Oryza sativa Os12g0210300 Os12g0210300 protein

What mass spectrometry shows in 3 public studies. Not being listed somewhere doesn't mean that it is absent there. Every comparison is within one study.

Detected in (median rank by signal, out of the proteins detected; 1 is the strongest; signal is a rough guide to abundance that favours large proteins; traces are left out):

  seedling: #590 of 4200 (1 study)
  leaf: #2200 of 7700 (2 studies, 1900 to 2500)

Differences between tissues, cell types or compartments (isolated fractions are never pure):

  seed vs leaf — Oryza sativa — 6.2× lower (n=3)